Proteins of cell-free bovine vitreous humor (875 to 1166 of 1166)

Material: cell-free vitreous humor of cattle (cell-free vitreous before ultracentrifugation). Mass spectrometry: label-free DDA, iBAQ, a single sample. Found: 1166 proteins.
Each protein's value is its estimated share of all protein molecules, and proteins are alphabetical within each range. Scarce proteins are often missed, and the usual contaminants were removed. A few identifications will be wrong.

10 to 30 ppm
gene_name	protein
ACP2	Lysosomal acid phosphatase
ACTN4/ACTN1	Alpha-actinin-4
AFM	Afamin
AKT1	RAC-alpha serine/threonine-protein kinase
AP3B2	Uncharacterized protein
API5	Uncharacterized protein
ARMT1	Damage-control phosphatase ARMT1
ASAH1	Acid ceramidase
ATP6V1H	V-type proton ATPase subunit H
B4GALT4	UDP-Gal:betaGlcNAc beta 1,4-galactosyltransferase, polypeptide 4
BPNT2	Golgi-resident adenosine 3',5'-bisphosphate 3'-phosphatase
C1QL2	Uncharacterized protein
C5orf51	RAB7A interacting MON1-CCZ1 complex subunit 1
CACHD1	Uncharacterized protein
CAMK2D	Calcium/calmodulin-dependent protein kinase type II subunit delta
CCT3	T-complex protein 1 subunit gamma
CCT5	Uncharacterized protein
CHST10	CHST10 protein
CLTC	Clathrin heavy chain 1
CNTFR	Uncharacterized protein
CNTNAP2	Uncharacterized protein
COLEC12	Collectin-12
COPS7B	COP9 signalosome complex subunit 7b
CORO1C	Coronin
DCTN1	Uncharacterized protein
DNM2	Dynamin-2
EIF5	Uncharacterized protein
ENO3	Beta-enolase
EPB41L3	Uncharacterized protein
EPHA4	Uncharacterized protein
FASN	Fatty acid synthase
GALM	Galactose mutarotase
GET3	ATPase GET3
GOLIM4	Uncharacterized protein
GPC1	Glypican-1
GPR110	Adhesion G protein-coupled receptor F1
GRB2	Growth factor receptor-bound protein 2
HEXA	Beta-hexosaminidase subunit alpha
HGS	Hepatocyte growth factor-regulated tyrosine kinase substrate
HK1	Hexokinase-1
HRMT1L2	HMT1 hnRNP methyltransferase-like 2 isoform 3
HSPH1	Heat shock protein 105 kDa
IL6ST	Uncharacterized protein
IPO5	Uncharacterized protein
IPO7	Uncharacterized protein
IRGQ	Uncharacterized protein
ISOC1	Isochorismatase domain-containing protein 1
ITGB2	Integrin beta-2
KHSRP	Uncharacterized protein
KIF3A	Uncharacterized protein
KIF5C	Uncharacterized protein
LGI2	Uncharacterized protein
LINGO1	Uncharacterized protein
LRP1	Uncharacterized protein
LTBP3	Uncharacterized protein
LZTFL1	Leucine zipper transcription factor-like protein 1
MAN1C1	Uncharacterized protein
MANBA	Beta-mannosidase
MCTS1	Malignant T-cell-amplified sequence 1
MDH2	Malate dehydrogenase, mitochondrial
MGC139254	MGC139254 protein
MTAP	S-methyl-5'-thioadenosine phosphorylase
MYL6	Myosin light polypeptide 6
NAA50	N-alpha-acetyltransferase 50
NCALD/HPCA/HPCAL1	Neurocalcin-delta
NMRAL1	NmrA-like family domain-containing protein 1
NMT1	Glycylpeptide N-tetradecanoyltransferase 1
NPNT	Uncharacterized protein
NUCB2	Nucleobindin 2
OSGEP	tRNA N6-adenosine threonylcarbamoyltransferase
PLA2G7	Platelet-activating factor acetylhydrolase
PLOD1	Procollagen-lysine,2-oxoglutarate 5-dioxygenase 1
PLOD3	Uncharacterized protein
PPP2R5D	Uncharacterized protein
PPP5C	Serine/threonine-protein phosphatase
PPP6C	Serine/threonine-protein phosphatase
PRCP	Lysosomal Pro-X carboxypeptidase
PRKAR1A	cAMP-dependent protein kinase type I-alpha regulatory subunit
PRKCSH	Glucosidase 2 subunit beta
PSME1	Proteasome activator complex subunit 1
PSME2	Proteasome activator complex subunit 2
PTER	N-acetyltaurine hydrolase
PTPRD	Uncharacterized protein
PURB	Uncharacterized protein
QNG1	Queuosine 5'-phosphate N-glycosylase/hydrolase
RAB10	RAB10 protein
RAB35	Uncharacterized protein
RAP1A/RAP1B	Ras-related protein Rap-1A
RNMT	mRNA cap guanine-N7 methyltransferase
RTN4RL1	Uncharacterized protein
SEC23A	Protein transport protein Sec23A
SEPHS1	Selenide, water dikinase 1
SEPTIN2	Septin-2
SERPINA6	Corticosteroid-binding globulin
SNX27	Sorting nexin-27
SORCS1	Uncharacterized protein
STRAP	Serine-threonine kinase receptor-associated protein
SULT1A1	Sulfotransferase 1A1
SYN1	Synapsin-1
SYNJ1	Synaptojanin-1
TCP1	T-complex protein 1 subunit alpha
THOP1	Thimet oligopeptidase
TIMP3	Metalloproteinase inhibitor 3
TIPRL	TIP41, TOR signaling pathway regulator-like (S. cerevisiae)
TNC	Uncharacterized protein
TRANK1	Uncharacterized protein
UBQLN1	Uncharacterized protein
VSTM2A	Uncharacterized protein
WSCD1	Uncharacterized protein
YARS1	Tyrosine--tRNA ligase, cytoplasmic

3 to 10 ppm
gene	name
AARSD1	Alanyl-tRNA editing protein Aarsd1
ACLY	ATP-citrate synthase
ADAM15	Uncharacterized protein
ADAMTS5	A disintegrin and metalloproteinase with thrombospondin motifs 5
AGL	Uncharacterized protein
AMPH	AMPH protein
AP1G1	Uncharacterized protein
AP2A1	AP-2 complex subunit alpha
AP2M1	AP-2 complex subunit mu
APPL1	APPL1 protein
ATP6V1C1	V-type proton ATPase subunit C 1
ATXN10	Ataxin-10
B3GNT2	Uncharacterized protein
BIN1	Uncharacterized protein
BPGM	Bisphosphoglycerate mutase
CAMKK1	Uncharacterized protein
CAMKV	CaM kinase-like vesicle-associated
CAPN2	Calpain-2 catalytic subunit
CAPNS1	Calpain small subunit 1
CBS	Uncharacterized protein
CCT2	T-complex protein 1 subunit beta
CCT7	T-complex protein 1 subunit eta
CD14	Monocyte differentiation antigen CD14
CDH11	Cadherin 11, type 2, OB-cadherin (Osteoblast)
CFDP2	Craniofacial development protein 2
CHMP4B	CHMP4B protein
CHN1	CHN1 protein
CHST3	Uncharacterized protein
CLSTN2	Uncharacterized protein
CNTNAP4	Uncharacterized protein
COPS3	COP9 signalosome complex subunit 3
COPS4	COP9 signalosome complex subunit 4
CPD	Uncharacterized protein
CSDE1	Uncharacterized protein
CSE1L	Exportin-2
CUL3	Uncharacterized protein
CUL4B	Uncharacterized protein
CUL5	Uncharacterized protein
DCLK1	DCLK1 protein
DDX17	DDX17 protein
DFNA5	Gasdermin E
DIRAS2	Uncharacterized protein
DSCAML1	Uncharacterized protein
EIF2S3	Eukaryotic translation initiation factor 2 subunit 3
EIF3M	Eukaryotic translation initiation factor 3 subunit M
ENTPD6	Uncharacterized protein
EPB41L1	Uncharacterized protein
EPN1	Uncharacterized protein
FAM69C	Divergent protein kinase domain 1C
FBLN5	Fibulin-5
FLT1	Uncharacterized protein
FSD1	Fibronectin type III and SPRY domain-containing protein 1
GAD1	Glutamate decarboxylase 1
GALK1	Galactokinase
GALNTL4	UDP-N-acetyl-alpha-D-galactosamine:polypeptide N-acetylgalactosaminyltransferase-like 4
GCLM	Glutamate--cysteine ligase regulatory subunit
GMPS	Uncharacterized protein
GNB5	GNB5 protein
GOT2	Aspartate aminotransferase, mitochondrial
GRHPR	Uncharacterized protein
GSR	Uncharacterized protein
HMGCS1	Uncharacterized protein
HNRNPLL	Uncharacterized protein
HSP90B1	Endoplasmin
HSPA5	Endoplasmic reticulum chaperone BiP
ICOSLG	Uncharacterized protein
IPO9	Uncharacterized protein
KLC4	Kinesin light chain 4
LANCL2	LANCL2 protein
LAP3	Cytosol aminopeptidase
LCMT1	Leucine carboxyl methyltransferase 1
LOC528040	Complement C3
LRP2	Uncharacterized protein
LSM4	U6 snRNA-associated Sm-like protein LSm4
LTBP1	Uncharacterized protein
LTBP4	Uncharacterized protein
MAP2K2	MAP2K2 protein
MAPDA	N6-Methyl-AMP deaminase
MERTK	Uncharacterized protein
MET	Hepatocyte growth factor receptor
MGAT2	Uncharacterized protein
MGEA5	Protein O-GlcNAcase
MIA3	Transport and Golgi organization protein 1 homolog
MPP1	55 kDa erythrocyte membrane protein
MYH9	Uncharacterized protein
MYO6	Unconventional myosin-VI
NAPB	Beta-soluble NSF attachment protein
NARS	Asparagine--tRNA ligase, cytoplasmic
NCAN	Uncharacterized protein
NDRG4	NDRG family member 4
NHLRC2	NHL repeat-containing protein 2
NOVA1	Uncharacterized protein
NPC1	NPC1 protein
OLFML2B	Olfactomedin-like protein 2B
P4HB	Protein disulfide-isomerase
p97bcnt2	Bucentaur-2
PADI2	Uncharacterized protein
PAK3	Uncharacterized protein
PAPSS1	3-phosphoadenosine 5-phosphosulfate synthase 1
PCDHGC3	PCDHGC3 protein
PFAS	Uncharacterized protein
PHYHIP	Phytanoyl-CoA hydroxylase-interacting protein
PLS3	Plastin-3
PPM1G	Protein phosphatase 1G
PPP2R2A	Serine/threonine-protein phosphatase 2A 55 kDa regulatory subunit B
PPP2R5E	Serine/threonine-protein phosphatase 2A 56 kDa regulatory subunit epsilon isoform
PPP3CA	Protein phosphatase 3 catalytic subunit alpha
PRKRA	Interferon-inducible double-stranded RNA-dependent protein kinase activator A
PSMC1	Proteasome (Prosome, macropain) 26S subunit, ATPase, 1
PSMD12	26S proteasome non-ATPase regulatory subunit 12
PSMD13	26S proteasome non-ATPase regulatory subunit 13
PSMD2	26S proteasome non-ATPase regulatory subunit 2
PTPRF	Receptor-type tyrosine-protein phosphatase F
PTPRK	Uncharacterized protein
RAP1GAP	RAP1 GTPase activating protein
RGMB	Uncharacterized protein
RTN1	Reticulon
SELENOF	Selenoprotein F
SEMA6B	Uncharacterized protein
SEPTIN6/SEPTIN11	Septin-6
SERPINB1	Leukocyte elastase inhibitor
SERPINE2	Uncharacterized protein
SF1	Splicing factor 1
SNX3	Sorting nexin-3
SORT1	Uncharacterized protein
SSC5D	Uncharacterized protein
ST6GAL2	Beta-galactoside alpha-2,6-sialyltransferase 2
STAT1	Signal transducer and activator of transcription
SUGT1	Protein SGT1 homolog
TBCE	Tubulin-specific chaperone E
TCEA1/TCEA2	Transcription elongation factor A protein 1
TGFBI	Transforming growth factor-beta-induced protein ig-h3
TLN2	Uncharacterized protein
TMEM132C	Uncharacterized protein
TRIM2	Tripartite motif-containing protein 2
UBLCP1	Ubiquitin-like domain-containing CTD phosphatase 1
UBXN6	UBX domain-containing protein 6
USH1C	Harmonin
VAT1	Uncharacterized protein
VCL	Uncharacterized protein
VPS4B	Vacuolar protein sorting-associated protein 4B
XPNPEP1	Xaa-Pro aminopeptidase 1
XPO1	Uncharacterized protein

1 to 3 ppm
gene_name	protein
ADSL	Adenylosuccinate lyase
AP2B1	AP-2 complex subunit beta
BCHE	Cholinesterase
CLASP2	Uncharacterized protein
DARS	Aspartate--tRNA ligase, cytoplasmic
DDX1	ATP-dependent RNA helicase DDX1
DDX5	Uncharacterized protein
DNAJA1	DnaJ homolog subfamily A member 1
DPYSL4	Uncharacterized protein
EIF4A3	Eukaryotic initiation factor 4A-III
GLMN	Uncharacterized protein
GUCY1B1	Guanylate cyclase soluble subunit beta-1
HUWE1	Uncharacterized protein
KIAA1199	hyaluronoglucosaminidase
KIF21A	Uncharacterized protein
KIF5B	Uncharacterized protein
LAMA1	Uncharacterized protein
MAN2A2	Uncharacterized protein
MAPK10	MAPK10 protein
MMRN2	Uncharacterized protein
MYH14	Uncharacterized protein
PLCB1	1-phosphatidylinositol 4,5-bisphosphate phosphodiesterase beta-1
POMGNT1	Protein O-linked-mannose beta-1,2-N-acetylglucosaminyltransferase 1
PSIP1	PC4 and SFRS1-interacting protein
PSMC3	Uncharacterized protein
PTPRS	Uncharacterized protein
PYGM	Glycogen phosphorylase, muscle form
SCPEP1	Serine carboxypeptidase 1
TBCD	Tubulin-specific chaperone D
TFRC	Uncharacterized protein
TGFBR3	Uncharacterized protein
TNPO3	TNPO3 protein
USP9X	Ubiquitin carboxyl-terminal hydrolase
VAPB/VAPA	Vesicle-associated membrane protein-associated protein B

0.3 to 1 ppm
gene_name	description
CENPF	Uncharacterized protein
COL6A3	Uncharacterized protein
NAA15	Uncharacterized protein

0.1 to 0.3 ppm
gene_name	name
DYNC1H1	Uncharacterized protein
F5	Coagulation factor V